Pericentriolar material 1 protein isoform X1 (pcm1), Danio rerio

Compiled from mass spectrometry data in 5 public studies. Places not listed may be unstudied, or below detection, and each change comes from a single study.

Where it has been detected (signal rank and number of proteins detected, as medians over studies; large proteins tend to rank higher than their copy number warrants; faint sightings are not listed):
testis [#320 of 1100 (1 study)]
sperm [#750 of 4700 (1 study)]
embryo [#4600 of 7700 (1 study)]
larval trunk [#4400 of 6800 (1 study)]

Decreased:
day 28 (late stationary phase) vs day 4 (early exponential phase) [zebrafish PAC2 embryonic cell line cultured cells]: 2.6x (n=3)
day 18 (early stationary phase) vs day 7 (mid-exponential phase) [zebrafish PAC2 embryonic cell line cultured cells]: 1.7x (n=3)